## Formalin-fixed paraffin-embedded versus fresh frozen human meningioma tissue: effect of archiving method on the measured proteome (rows 1–402 of 1207)

Surgical samples of benign (WHO grade I) human meningioma were archived either as formalin-fixed paraffin-embedded blocks or as fresh frozen tissue, with most tumours contributing both. Formalin cross-links proteins, mainly through lysine and other amine groups, and recovering protein from paraffin blocks needs deparaffinisation and prolonged heating. Both kinds of material were then digested and measured the same way, so the differences reflect how the tissue was preserved and extracted, not tumour biology.

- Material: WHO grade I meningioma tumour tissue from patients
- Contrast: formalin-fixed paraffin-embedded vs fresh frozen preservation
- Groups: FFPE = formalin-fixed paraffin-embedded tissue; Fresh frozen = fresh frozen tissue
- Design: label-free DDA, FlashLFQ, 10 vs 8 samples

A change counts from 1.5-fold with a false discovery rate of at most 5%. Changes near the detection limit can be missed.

Of 3748 proteins tested, 674 were higher and 533 lower in “FFPE” than in “Fresh frozen”.

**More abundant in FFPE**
- Collagen alpha-5(IV) chain (COL4A5)	72-fold
- 10 kDa heat shock protein, mitochondrial (HSPE1)	21-fold
- Thymosin beta-4 (TMSB4X)	12-fold
- Desmin (DES)	9.6-fold
- Microtubule-associated protein 1 light chain 3 beta 2 (MAP1LC3B2)	9.6-fold
- Histone H2B type 1-A (H2BC1)	9.1-fold
- Guanine nucleotide-binding protein G(I)/G(S)/G(O) subunit gamma-10 (GNG10)	7.2-fold
- Mitochondrial import inner membrane translocase subunit Tim8 A (TIMM8A)	7.2-fold
- Small ribosomal subunit protein eS28 (RPS28)	6.5-fold
- Small ribosomal subunit protein uS14 (RPS29)	6.4-fold
- Neutrophil defensin 1 (DEFA1)	6.3-fold
- Small ribosomal subunit protein eS26 (RPS26)	6.1-fold
- U6 snRNA-associated Sm-like protein LSm3 (LSM3)	6-fold
- Protein transport protein Sec61 subunit beta (SEC61B)	5.7-fold
- Small nuclear ribonucleoprotein F (SNRPF)	5.6-fold
- Retrotransposon Gag-like protein 8C (RTL8C)	5.5-fold
- Small nuclear ribonucleoprotein E (SNRPE)	5.4-fold
- Histone H2A type 2-C (H2AC20)	5.4-fold
- Histone H2A type 1-B/E (H2AC4)	5.3-fold
- Histone H4 (H4C1)	5.3-fold
- Ubiquitin-fold modifier 1 (UFM1)	5.3-fold
- Guanine nucleotide-binding protein G(I)/G(S)/G(O) subunit gamma-12 (GNG12)	5-fold
- U8 snoRNA-decapping enzyme (NUDT16)	4.8-fold
- Beta-2-microglobulin (B2M)	4.8-fold
- 40S ribosomal protein S30 (FAU)	4.8-fold
- Large ribosomal subunit protein eL33 (RPL35A)	4.8-fold
- Lysozyme C (LYZ)	4.8-fold
- Small ribosomal subunit protein uS12 (RPS23)	4.7-fold
- Small ribosomal subunit protein uS9 (RPS16)	4.7-fold
- Small ribosomal subunit protein uS8 (RPS15A)	4.7-fold
- Sulfiredoxin-1 (SRXN1)	4.7-fold
- Small nuclear ribonucleoprotein-associated proteins B and B' (SNRPB)	4.7-fold
- Ubiquitin-related modifier 1 (URM1)	4.7-fold
- Thymosin beta-10 (TMSB10)	4.6-fold
- Adipogenesis regulatory factor (ADIRF)	4.6-fold
- Large ribosomal subunit protein eL39 (RPL39)	4.6-fold
- 60S ribosomal protein L32 (RPL32)	4.4-fold
- Prefoldin subunit 1 (PFDN1)	4.4-fold
- Acylphosphatase (ACYP1)	4.3-fold
- Small nuclear ribonucleoprotein Sm D3 (SNRPD3)	4.3-fold
- SNARE-associated protein Snapin (SNAPIN)	4.3-fold
- Ras-related protein Rab-6D (RAB6D)	4.3-fold
- Large ribosomal subunit protein eL31 (RPL31)	4.3-fold
- TSC22 domain family protein 3 (TSC22D3)	4.2-fold
- Synaptojanin-2-binding protein (SYNJ2BP)	4.2-fold
- Programmed cell death protein 6 (PDCD6)	4.2-fold
- Large ribosomal subunit protein eL27 (RPL27)	4.2-fold
- Putative small nuclear ribonucleoprotein G-like protein 15 (SNRPGP15)	4.2-fold
- Small ribosomal subunit protein uS13 (RPS18)	4.2-fold
- Cytochrome c oxidase subunit 7A2, mitochondrial (COX7A2)	4.1-fold
- LYR motif-containing protein 4 (LYRM4)	4.1-fold
- Small ribosomal subunit protein uS2 (RPSA)	4-fold
- Thiosulfate:glutathione sulfurtransferase (TSTD1)	4-fold
- Histone H2A type 2-B (H2AC21)	4-fold
- Receptor expression-enhancing protein 6 (REEP6)	4-fold
- Small nuclear ribonucleoprotein Sm D1 (SNRPD1)	4-fold
- Small ribosomal subunit protein eS10 (RPS10)	4-fold
- Calmodulin-1 (CALM1)	4-fold
- Large ribosomal subunit protein eL34 (RPL34)	3.9-fold
- Protein S100-A6 (S100A6)	3.9-fold
- Cyclin-dependent kinase 4 inhibitor C (CDKN2C)	3.9-fold
- Putative phospholipase B-like 2 (PLBD2)	3.9-fold
- Small ribosomal subunit protein eS24 (RPS24)	3.9-fold
- U6 snRNA-associated Sm-like protein LSm6 (LSM6)	3.9-fold
- Thy-1 antigen (THY1)	3.8-fold
- DNAX-activation protein 12 (TYROBP)	3.8-fold
- NADH dehydrogenase [ubiquinone] 1 alpha subcomplex subunit 3 (NDUFA3)	3.8-fold
- Small ribosomal subunit protein uS10 (RPS20)	3.8-fold
- Large ribosomal subunit protein uL2 (RPL8)	3.8-fold
- Nascent polypeptide-associated complex subunit alpha, muscle-specific form (NACA)	3.8-fold
- Large ribosomal subunit protein eL38 (RPL38)	3.8-fold
- Pterin-4-alpha-carbinolamine dehydratase (PCBD1)	3.7-fold
- Myeloperoxidase (MPO)	3.7-fold
- Proteasome subunit beta (PSMB9)	3.7-fold
- Myeloid leukemia factor 2 (MLF2)	3.7-fold
- Cathepsin D (CTSD)	3.7-fold
- Voltage-gated monoatomic cation channel TMEM109 (TMEM109)	3.7-fold
- U6 snRNA-associated Sm-like protein LSm8 (LSM8)	3.7-fold
- Mitochondrial import inner membrane translocase subunit Tim10 (TIMM10)	3.7-fold
- Cytochrome c oxidase subunit 6C (COX6C)	3.6-fold
- BET1-like protein (BET1L)	3.6-fold
- Small ribosomal subunit protein uS15 (RPS13)	3.6-fold
- Large ribosomal subunit protein uL14 (RPL23)	3.6-fold
- 40S ribosomal protein S14 (RPS14)	3.6-fold
- Ras-related protein Rab-6A (RAB6A)	3.5-fold
- Dual specificity protein phosphatase 23 (DUSP23)	3.5-fold
- Potassium-transporting ATPase alpha chain 2 (ATP12A)	3.5-fold
- Coiled-coil-helix-coiled-coil-helix domain-containing protein 2 (CHCHD2)	3.5-fold
- Putative protein-lysine deacylase ABHD14B (ABHD14B)	3.5-fold
- Mitochondrial import inner membrane translocase subunit Tim13 (TIMM13)	3.5-fold
- V-type proton ATPase subunit F (ATP6V1F)	3.5-fold
- Ubiquitin-like protein 4A (UBL4A)	3.4-fold
- ATP synthase F(0) complex subunit e, mitochondrial (ATP5ME)	3.4-fold
- Proteasome subunit beta type-6 (PSMB6)	3.4-fold
- NADH dehydrogenase [ubiquinone] 1 beta subcomplex subunit 1 (NDUFB1)	3.4-fold
- Tax1-binding protein 3 (TAX1BP3)	3.4-fold
- D-dopachrome decarboxylase (DDT)	3.4-fold
- 39S ribosomal protein L27, mitochondrial (MRPL27)	3.4-fold
- Histone H3.2 (H3C15)	3.4-fold
- Complex I assembly factor TIMMDC1, mitochondrial (TIMMDC1)	3.4-fold
- SH3 domain-binding glutamic acid-rich-like protein 3 (SH3BGRL3)	3.4-fold
- Tubulin-specific chaperone A (TBCA)	3.4-fold
- Small ribosomal subunit protein uS17 (RPS11)	3.4-fold
- Microtubule-associated protein 1 light chain 3 alpha (MAP1LC3A)	3.4-fold
- 40S ribosomal protein S27 (RPS27L)	3.4-fold
- Proteasome subunit beta type-5 (PSMB5)	3.3-fold
- Dolichol-phosphate mannosyltransferase subunit 3 (DPM3)	3.3-fold
- Guanine nucleotide-binding protein G(I)/G(S)/G(O) subunit gamma-5 (GNG5)	3.3-fold
- Cytochrome c oxidase assembly factor 3 homolog, mitochondrial (COA3)	3.3-fold
- Coiled-coil domain-containing protein 124 (CCDC124)	3.3-fold
- Large ribosomal subunit protein eL30 (RPL30)	3.3-fold
- Signal peptidase complex catalytic subunit SEC11 (SEC11A)	3.2-fold
- Phosphopantothenate--cysteine ligase (PPCS)	3.2-fold
- Alpha-crystallin B chain (CRYAB)	3.2-fold
- 60S ribosomal protein L37a (RPL37A)	3.2-fold
- Endothelial differentiation-related factor 1 (EDF1)	3.2-fold
- Dynamin-3 (DNM3)	3.2-fold
- Proteasome subunit beta type-4 (PSMB4)	3.2-fold
- Tubulin alpha chain-like 3 (TUBAL3)	3.2-fold
- Macrophage migration inhibitory factor (MIF)	3.2-fold
- Protein CutA (CUTA)	3.2-fold
- CD59 glycoprotein (CD59)	3.2-fold
- Small ribosomal subunit protein uS3 (RPS3)	3.2-fold
- Proteasome subunit beta type-2 (PSMB2)	3.2-fold
- Calcineurin B homologous protein 1 (CHP1)	3.1-fold
- Small ribosomal subunit protein eS19 (RPS19)	3.1-fold
- Hematopoietic progenitor cell antigen CD34 (CD34)	3.1-fold
- Ubiquitin-conjugating enzyme E2 N (UBE2N)	3.1-fold
- Large ribosomal subunit protein eL22 (RPL22)	3.1-fold
- Small ribosomal subunit protein eS27 (RPS27)	3.1-fold
- Ras-related protein Rab-11B (RAB11B)	3.1-fold
- Biogenesis of lysosome-related organelles complex 1 subunit 1 (BLOC1S1)	3.1-fold
- 40S ribosomal protein S17 (H3BNC9)	3.1-fold
- Elongin-B (ELOB)	3.1-fold
- RNA-binding protein 3 (RBM3)	3-fold
- Cold-inducible RNA-binding protein (CIRBP)	3-fold
- 39S ribosomal protein L43, mitochondrial (MRPL43)	3-fold
- Sigma non-opioid intracellular receptor 1 (SIGMAR1)	3-fold
- Protein mago nashi homolog 2 (MAGOHB)	3-fold
- Pleckstrin homology-like domain family A member 3 (PHLDA3)	3-fold
- Large ribosomal subunit protein mL63 (MRPL57)	3-fold
- EKC/KEOPS complex subunit LAGE3 (LAGE3)	3-fold
- Small ribosomal subunit protein uS4 (RPS9)	3-fold
- ATP synthase F(1) complex subunit delta, mitochondrial (ATP5F1D)	3-fold
- Guanylate kinase (GUK1)	3-fold
- Protein S100-A4 (S100A4)	3-fold
- N-sulphoglucosamine sulphohydrolase (SGSH)	2.9-fold
- U6 snRNA-associated Sm-like protein LSm2 (LSM2)	2.9-fold
- Small ribosomal subunit protein eS21 (RPS21)	2.9-fold
- V-type proton ATPase subunit G 1 (ATP6V1G1)	2.9-fold
- Protein phosphatase 1 regulatory subunit 12B (PPP1R12B)	2.9-fold
- Tropomyosin 1 (Alpha), isoform CRA_f (TPM1)	2.9-fold
- 4a-hydroxytetrahydrobiopterin dehydratase (PCBD2)	2.9-fold
- 60S ribosomal protein L27a (RPL27A)	2.9-fold
- Cytochrome c oxidase subunit 6B1 (COX6B1)	2.9-fold
- Biogenesis of lysosome-related organelles complex 1 subunit 3 (BLOC1S3)	2.9-fold
- 60S ribosomal protein L18 (RPL18)	2.9-fold
- Small ribosomal subunit protein bS21m (MRPS21)	2.8-fold
- Enhancer of rudimentary homolog (ERH)	2.8-fold
- Nuclear transcription factor Y subunit gamma (NFYC)	2.8-fold
- Prosaposin (PSAP)	2.8-fold
- Eukaryotic translation initiation factor 5A-1 (EIF5A)	2.8-fold
- 5-hydroxymethyl-dUMP N-hydrolase (DNPH1)	2.8-fold
- MICOS complex subunit MIC10 (MICOS10)	2.8-fold
- RNA-binding motif protein, X chromosome (RBMX)	2.8-fold
- Serine protease HTRA2, mitochondrial (HTRA2)	2.8-fold
- Adapter molecule crk (CRK)	2.8-fold
- Vesicle-associated membrane protein 3 (VAMP3)	2.8-fold
- Histone H2B type 2-F (H2BC18)	2.8-fold
- Presenilin-1 (Presenilin)	2.8-fold
- Splicing factor 3B subunit 6 (SF3B6)	2.8-fold
- Protein TFG (TFG)	2.8-fold
- Major prion protein (PRNP)	2.8-fold
- NEDD8-MDP1 readthrough (NEDD8-MDP1)	2.8-fold
- Complex I-B14 (NDUFA6)	2.7-fold
- Adapter SH3BGRL (SH3BGRL)	2.7-fold
- PPP2R1A-PPP2R2A-interacting phosphatase regulator 1 (PABIR1)	2.7-fold
- SRA stem-loop-interacting RNA-binding protein, mitochondrial (SLIRP)	2.7-fold
- Molybdopterin synthase catalytic subunit (MOCS2)	2.7-fold
- Proteasome subunit beta type-1 (PSMB1)	2.7-fold
- Trafficking protein particle complex subunit 5 (TRAPPC5)	2.7-fold
- COP9 signalosome complex subunit 8 (COPS8)	2.7-fold
- Small ribosomal subunit protein uS5 (RPS2)	2.7-fold
- Protein S100-A13 (S100A13)	2.7-fold
- Exosome complex component MTR3 (EXOSC6)	2.7-fold
- Prefoldin subunit 4 (PFDN4)	2.7-fold
- NADH dehydrogenase [ubiquinone] 1 alpha subcomplex subunit 13 (NDUFA13)	2.7-fold
- ADP-ribosylation factor-like protein 8B (ARL8B)	2.7-fold
- Mitochondrial import inner membrane translocase subunit Tim9 (TIMM9)	2.7-fold
- Cytochrome b-c1 complex subunit 6, mitochondrial (UQCRH)	2.7-fold
- BTB/POZ domain-containing protein KCTD12 (KCTD12)	2.7-fold
- Lysosomal acid phosphatase (ACP2)	2.7-fold
- Cytosolic Fe-S cluster assembly factor NUBP2 (NUBP2)	2.7-fold
- Integrin alpha-IIb (ITGA2B)	2.7-fold
- ATP synthase peripheral stalk subunit F6, mitochondrial (ATP5PF)	2.7-fold
- Small ribosomal subunit protein eS7 (RPS7)	2.6-fold

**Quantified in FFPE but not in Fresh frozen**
- Death domain-containing protein CRADD (CRADD)	8/10 replicates
- Decreased expression in renal and prostate cancer protein (DERPC)	9/10 replicates
- Azurocidin (AZU1)	9/10 replicates
- Guanine nucleotide-binding protein G(I)/G(S)/G(O) subunit gamma-7 (GNG7)	9/10 replicates
- Gamma-glutamylaminecyclotransferase (GGACT)	10/10 replicates
- Prefoldin subunit 6 (PFDN6)	10/10 replicates
- DNA-directed RNA polymerase II subunit GRINL1A, isoforms 4/5 (POLR2M)	9/10 replicates
- Cdc42 effector protein 5 (CDC42EP5)	9/10 replicates
- Large ribosomal subunit protein eL37 (RPL37)	8/10 replicates
- U3 small nucleolar ribonucleoprotein protein IMP3 (IMP3)	8/10 replicates
- Dihydropyrimidinase (DPYS)	9/10 replicates

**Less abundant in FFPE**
- AP-3 complex subunit delta (AP3D1)	8.5-fold
- Synaptophysin-like protein 1 (SYPL1)	6.5-fold
- Immunoglobulin kappa variable 1-12 (IGKV1-12)	6.2-fold
- Immunoglobulin lambda variable 3-25 (IGLV3-25)	5.5-fold
- Monocarboxylate transporter 1 (SLC16A1)	5.3-fold
- Poly [ADP-ribose] polymerase 1 (PARP1)	4.8-fold
- Histone deacetylase 2 (HDAC2)	4.6-fold
- Heterochromatin protein 1-binding protein 3 (HP1BP3)	4.4-fold
- DNA topoisomerase 1 (TOP1)	4.4-fold
- Nucleolar protein 56 (NOP56)	4.3-fold
- Nucleosome assembly protein 1-like 1 (NAP1L1)	4.3-fold
- Putative cytochrome b-c1 complex subunit Rieske-like protein 1 (UQCRFS1P1)	4.3-fold
- Heat shock cognate 71 kDa protein (HSPA8)	4-fold
- Vitamin D-binding protein (Gc-globulin)	3.9-fold
- Tubulin alpha-1B chain (TUBA1B)	3.9-fold
- Immunoglobulin heavy constant gamma 1 (IGHG1)	3.8-fold
- Apoptotic chromatin condensation inducer in the nucleus (ACIN1)	3.7-fold
- Nephronectin (NPNT)	3.6-fold
- Collagen alpha-1(VIII) chain (COL8A1)	3.6-fold
- Spectrin alpha chain, non-erythrocytic 1 (SPTAN1)	3.6-fold
- Desmoplakin (DSP)	3.6-fold
- Histone H1.4 (H1-4)	3.5-fold
- Fibrillin-1 (FBN1)	3.5-fold
- General transcription factor II-I (GTF2I)	3.4-fold
- Lupus La protein (SSB)	3.4-fold
- Histone H1.5 (H1-5)	3.4-fold
- Methyl-CpG-binding protein 2 (MECP2)	3.3-fold
- Beta-2-glycoprotein 1 (APOH)	3.3-fold
- Histone H1.0 (H1-0)	3.3-fold
- Trifunctional enzyme subunit alpha, mitochondrial (HADHA)	3.3-fold
- Serotransferrin (TF)	3.3-fold
- X-ray repair cross-complementing protein 5 (XRCC5)	3.2-fold
- Inorganic pyrophosphatase 2, mitochondrial (PPA2)	3.1-fold
- Talin-2 (TLN2)	3.1-fold
- Haptoglobin (HP)	3.1-fold
- Tensin-1 (TNS1)	3.1-fold
- High mobility group protein B1 (HMGB1)	3.1-fold
- DNA-dependent protein kinase catalytic subunit (PRKDC)	3.1-fold
- Toll-like receptor 9 (H0Y858)	3.1-fold
- Gap junction alpha-1 protein (GJA1)	3.1-fold
- Tight junction protein ZO-2 (TJP2)	3-fold
- Immunoglobulin heavy variable 5-51 (IGHV5-51)	3-fold
- Protein YIPF3 (YIPF3)	3-fold
- Leucyl-tRNA synthetase (LARS1)	3-fold
- ATP-dependent DNA helicase Q1 (RECQL)	3-fold
- Methylthioribulose-1-phosphate dehydratase (APIP)	3-fold
- Gamma-aminobutyric acid receptor-associated protein (GABARAP-a)	3-fold
- Receptor expression-enhancing protein 5 (REEP5)	2.9-fold
- 60 kDa heat shock protein, mitochondrial (HSPD1)	2.9-fold
- Histone deacetylase 1 (HDAC1)	2.9-fold
- Histone H1.3 (H1-3)	2.9-fold
- Catenin alpha-1 (CTNNA1)	2.9-fold
- Arginyl-tRNA--protein transferase 1 (ATE1)	2.9-fold
- Histone H1.2 (H1-2)	2.9-fold
- X-ray repair cross-complementing protein 6 (XRCC6)	2.9-fold
- Serrate RNA effector molecule homolog (SRRT)	2.9-fold
- Lipoma-preferred partner (LPP)	2.9-fold
- Matrin-3 (MATR3)	2.9-fold
- Structural maintenance of chromosomes protein 1A (SMC1A)	2.8-fold
- ATP-dependent RNA helicase A (DHX9)	2.8-fold
- Fibrillin-2 (FBN2)	2.8-fold
- Laminin subunit gamma-1 (LAMC1)	2.8-fold
- Structural maintenance of chromosomes protein 3 (SMC3)	2.7-fold
- SWI/SNF complex subunit SMARCC2 (SMARCC2)	2.7-fold
- Leucine-rich PPR motif-containing protein, mitochondrial (LRPPRC)	2.7-fold
- B-cell receptor-associated protein 31 (BCAP31)	2.7-fold
- Splicing factor 3B subunit 1 (SF3B1)	2.7-fold
- Alpha-2-macroglobulin (A2M)	2.7-fold
- Microfibrillar-associated protein 2 (MFAP2)	2.7-fold
- Putative heat shock protein HSP 90-beta 4 (HSP90AB4P)	2.6-fold
- Myeloid cell nuclear differentiation antigen (MNDA)	2.6-fold
- NAD(P) transhydrogenase, mitochondrial (NNT)	2.6-fold
- Alpha-actinin-4 (ACTN4)	2.6-fold
- Isocitrate dehydrogenase [NADP], mitochondrial (IDH2)	2.6-fold
- MICOS complex subunit MIC60 (IMMT)	2.6-fold
- N-acetylneuraminate-9-phosphate synthase (NANS)	2.6-fold
- Glyoxylate reductase 1 homolog (GLYR1)	2.5-fold
- Erlin-2 (ERLIN2)	2.5-fold
- Fibrinogen gamma chain (FGG)	2.5-fold
- Basement membrane-specific heparan sulfate proteoglycan core protein (HSPG2)	2.5-fold
- Peptidyl-prolyl cis-trans isomerase FKBP5 (FKBP5)	2.5-fold
- Immunoglobulin heavy constant gamma 2 (IGHG2)	2.5-fold
- Kinectin (KTN1)	2.5-fold
- NADH dehydrogenase [ubiquinone] 1 alpha subcomplex subunit 10, mitochondrial (NDUFA10)	2.5-fold
- Immunoglobulin heavy constant alpha 2 (IGHA2)	2.5-fold
- Heterogeneous nuclear ribonucleoprotein U-like protein 2 (HNRNPUL2)	2.5-fold
- Aconitate hydratase, mitochondrial (ACO2)	2.5-fold
- Core histone macro-H2A.1 (MACROH2A1)	2.5-fold
- Succinate--CoA ligase [ADP/GDP-forming] subunit alpha, mitochondrial (SUCLG1)	2.5-fold
- Methylmalonyl-CoA mutase, mitochondrial (MMUT)	2.5-fold
- Ribulose-phosphate 3-epimerase (RPE)	2.5-fold
- Interleukin enhancer-binding factor 3 (ILF3)	2.5-fold
- Nucleolin (NCL)	2.4-fold
- Complement factor H (CFH)	2.4-fold
- Stress-induced-phosphoprotein 1 (STIP1)	2.4-fold
- U5 small nuclear ribonucleoprotein 200 kDa helicase (SNRNP200)	2.4-fold
- Endoplasmic reticulum resident protein 29 (ERP29)	2.4-fold
- Signal transducer and activator of transcription 3 (STAT3)	2.4-fold
- DnaJ homolog subfamily A member 1 (DNAJA1)	2.4-fold
- Immunoglobulin heavy constant gamma 4 (IGHG4)	2.4-fold
- Cytoskeleton-associated protein 4 (CKAP4)	2.4-fold
- 116 kDa U5 small nuclear ribonucleoprotein component (EFTUD2)	2.4-fold
- WASH complex subunit 2C (WASHC2C)	2.4-fold
- Long-chain-fatty-acid--CoA ligase 4 (ACSL4)	2.4-fold
- Nucleoprotein TPR (TPR)	2.4-fold
- Caveolin-1 (CAV1)	2.4-fold
- MICOS complex subunit (A0A087WYF7)	2.4-fold
- Double-stranded RNA-specific adenosine deaminase (ADAR)	2.4-fold
- N-acylneuraminate cytidylyltransferase (CMAS)	2.4-fold
- Delta-1-pyrroline-5-carboxylate synthase (ALDH18A1)	2.4-fold
- Talin-1 (TLN1)	2.3-fold
- Utrophin (UTRN)	2.3-fold
- EMILIN-1 (EMILIN1)	2.3-fold
- Complement factor B (CFB)	2.3-fold
- Alpha-synuclein (SNCA)	2.3-fold
- Reticulon-3 (RTN3)	2.3-fold
- cAMP-dependent protein kinase catalytic subunit alpha (PRKACA)	2.3-fold
- Pre-mRNA-processing-splicing factor 8 (PRPF8)	2.3-fold
- Junction plakoglobin (JUP)	2.3-fold
- Histone-binding protein RBBP7 (RBBP7)	2.3-fold
- Dolichyl-diphosphooligosaccharide--protein glycosyltransferase subunit 2 (RPN2)	2.3-fold
- Laminin subunit alpha-5 (LAMA5)	2.3-fold
- Pre-mRNA-processing factor 19 (PRPF19)	2.3-fold
- Tight junction protein 1 (Zona occludens 1), isoform CRA_a (TJP1)	2.3-fold
- Calnexin (CANX)	2.3-fold
- Peptidyl-prolyl cis-trans isomerase FKBP7 (FKBP7)	2.3-fold
- Syntaxin-2 (STX2)	2.3-fold
- H/ACA ribonucleoprotein complex subunit DKC1 (DKC1)	2.3-fold
- Lamin-B1 (LMNB1)	2.3-fold
- DNA-(apurinic or apyrimidinic site) endonuclease (APEX1)	2.2-fold
- Myosin-9 (MYH9)	2.2-fold
- ATPase family AAA domain-containing protein 3A (ATAD3A)	2.2-fold
- Aspartyl/asparaginyl beta-hydroxylase (ASPH)	2.2-fold
- Elongation factor Tu, mitochondrial (TUFM)	2.2-fold
- 3-hydroxyisobutyrate dehydrogenase, mitochondrial (HIBADH)	2.2-fold
- E3 ubiquitin/ISG15 ligase TRIM25 (TRIM25)	2.2-fold
- Thyroid hormone receptor-associated protein 3 (THRAP3)	2.2-fold
- Zinc finger RNA-binding protein (ZFR)	2.2-fold
- Mitochondrial import receptor subunit TOM70 (TOMM70)	2.2-fold
- Sickle tail protein homolog (KIAA1217)	2.2-fold
- 5'-AMP-activated protein kinase subunit gamma-2 (PRKAG2)	2.2-fold
- Immunoglobulin lambda-like polypeptide 5 (IGLL5)	2.2-fold
- Elongation factor Ts, mitochondrial (TSFM)	2.2-fold
- Deoxynucleoside triphosphate triphosphohydrolase SAMHD1 (SAMHD1)	2.2-fold
- High density lipoprotein binding protein (Vigilin), isoform CRA_a (HDLBP)	2.1-fold
- Haloacid dehalogenase-like hydrolase domain-containing 5 (HDHD5)	2.1-fold
- cAMP-dependent protein kinase (A0A0A0MS54)	2.1-fold
- 26S proteasome non-ATPase regulatory subunit 7 (PSMD7)	2.1-fold
- DNA repair protein RAD50 (RAD50)	2.1-fold
- Splicing factor 3A subunit 3 (SF3A3)	2.1-fold
- Hydroxyacyl-coenzyme A dehydrogenase, mitochondrial (HADH)	2.1-fold
- Isoleucine--tRNA ligase, mitochondrial (IARS2)	2.1-fold
- Protein disulfide-isomerase A4 (PDIA4)	2.1-fold
- Protein kinase C alpha type (PRKCA)	2.1-fold
- Afamin (AFM)	2.1-fold
- High mobility group protein B2 (HMGB2)	2.1-fold
- Pre-mRNA-processing factor 6 (PRPF6)	2.1-fold
- Nucleobindin-2 (NUCB2)	2.1-fold
- Choline-phosphate cytidylyltransferase A (PCYT1A)	2.1-fold
- Erlin-1 (ERLIN1)	2.1-fold
- Syntaxin-binding protein 3 (STXBP3)	2.1-fold
- Stromal cell-derived factor 2 (SDF2)	2.1-fold
- Catenin beta-1 (CTNNB1)	2.1-fold
- Collagen alpha-2(VI) chain (COL6A2)	2.1-fold
- Medium-chain acyl-CoA ligase ACSF2, mitochondrial (ACSF2)	2.1-fold
- Protein disulfide-isomerase (P4HB)	2.1-fold
- Heterogeneous nuclear ribonucleoprotein U (HNRNPU)	2.1-fold
- Immunoglobulin lambda variable 3-21 (IGLV3-21)	2.1-fold
- Exportin-1 (XPO1)	2.1-fold
- Zinc finger CCCH-type antiviral protein 1-like (ZC3HAV1L)	2.1-fold
- Utp12 domain-containing protein (A0A096LPI6)	2.1-fold
- Ran-specific GTPase-activating protein (RANBP1)	2.1-fold
- Apolipoprotein A-I (APOA1)	2.1-fold
- Peptidyl-prolyl cis-trans isomerase FKBP4 (FKBP4)	2.1-fold
- Heat shock 70 kDa protein 4 (HSPA4)	2.1-fold
- LIM and senescent cell antigen-like-containing domain protein 1 (LIMS1)	2.1-fold
- Src substrate cortactin (CTTN)	2.1-fold
- Protein ERGIC-53 (LMAN1)	2-fold
- Complement C3 (C3)	2-fold
- Succinate dehydrogenase [ubiquinone] flavoprotein subunit, mitochondrial (SDHA)	2-fold
- GMP synthase [glutamine-hydrolyzing] (GMPS)	2-fold
- Kinesin-1 heavy chain (KIF5B)	2-fold
- 3-hydroxyisobutyryl-CoA hydrolase, mitochondrial (HIBCH)	2-fold
- Low affinity immunoglobulin gamma Fc region receptor II-a (FCGR2A)	2-fold
- Ras-related protein Rab-11A (RAB11A)	2-fold
- ATP-dependent clpX-like chaperone, mitochondrial (CLPX)	2-fold
- ATPase family AAA domain-containing protein 3B (ATAD3B)	2-fold
- Glutathione S-transferase omega-1 (GSTO1)	2-fold
- ATP-citrate synthase (ACLY)	2-fold
- Beta-catenin-like protein 1 (CTNNBL1)	2-fold
- Collagen alpha-1(VI) chain (COL6A1)	2-fold
- Bifunctional glutamate/proline--tRNA ligase (EPRS1)	2-fold
- Succinate--CoA ligase [GDP-forming] subunit beta, mitochondrial (SUCLG2)	2-fold
- Chromobox protein homolog 1 (CBX1)	2-fold
- Electron transfer flavoprotein-ubiquinone oxidoreductase, mitochondrial (ETFDH)	2-fold

Small proteins rank high among those favoured in fixed tissue: core histones, small ribosomal proteins, thymosin beta-4, the 10 kDa mitochondrial chaperonin HSPE1 and beta-2-microglobulin. Several large proteins, including non-erythrocytic spectrin alpha, desmoplakin, fibrillin-1, DNA topoisomerase 1 and PARP1, are lower, as are the linker histones H1.0, H1.4 and H1.5. Apparent differences in blood-derived proteins such as immunoglobulins and neutrophil defensins may also depend on how much blood each tissue piece held.